Title: GTF2E1 General transcription factor IIE subunit 1 in Chlorocebus sabaeus

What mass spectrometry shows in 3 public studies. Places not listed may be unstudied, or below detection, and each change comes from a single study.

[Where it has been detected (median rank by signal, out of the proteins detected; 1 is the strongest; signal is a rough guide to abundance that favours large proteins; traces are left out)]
COS-7 cells — no. 2400 of 7900 (1 study)
Vero E6 cells (Chlorocebus sabaeus with Severe acute respiratory syndrome coronavirus 2) — no. 2100 of 5200 (2 studies, 900 to 3300)
Vero E6 cells — no. 2300 of 5100 (2 studies, 1400 to 3200)